== Candida albicans orf19.9889 (Tricalbin) ==

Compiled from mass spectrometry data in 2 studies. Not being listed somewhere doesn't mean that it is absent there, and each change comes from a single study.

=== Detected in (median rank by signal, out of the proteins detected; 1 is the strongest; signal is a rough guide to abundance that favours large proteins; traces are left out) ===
cultured cells	#1000 of 3300 (1 study)
bone marrow-derived macrophages (Mus musculus with Candida albicans)	#2100 of 9300 (1 study)

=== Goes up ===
Lee medium vs YNB minimal medium, in Candida albicans SC5314 cells: 2× (n=4)
Spider medium vs YNB minimal medium, in Candida albicans SC5314 cells: 1.8× (n=4)